== Hordeum vulgare Uncharacterized protein (A0A287PL95) ==

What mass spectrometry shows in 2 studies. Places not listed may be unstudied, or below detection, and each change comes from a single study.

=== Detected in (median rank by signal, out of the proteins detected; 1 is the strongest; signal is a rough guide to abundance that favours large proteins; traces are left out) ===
root tip; #46 of 3900 (1 study)
root; #48 of 1900 (1 study)
shoot; #71 of 1800 (1 study)

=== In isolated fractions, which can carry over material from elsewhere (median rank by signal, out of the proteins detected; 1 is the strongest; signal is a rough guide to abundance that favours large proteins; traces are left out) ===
root tip, chromosome-depleted fraction; #130 of 4200 (1 study)
root tip, chromosomes; #150 of 3400 (1 study)